Dihydrosphingosine

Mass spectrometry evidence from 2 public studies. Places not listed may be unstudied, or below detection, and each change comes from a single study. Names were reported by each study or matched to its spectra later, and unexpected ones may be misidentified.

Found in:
- ileum (Canis lupus familiaris); 1 study
- colon (Canis lupus familiaris); 1 study
- rectum (Canis lupus familiaris); 1 study
- U2OS cells (Homo sapiens); 1 study

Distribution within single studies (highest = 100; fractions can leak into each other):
- Canis lupus familiaris: colon 100, rectum 34, ileum 33, duodenum 2

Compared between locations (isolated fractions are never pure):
- ileum vs duodenum [gastrointestinal tract samples of dogs]: 11-fold higher (n=6)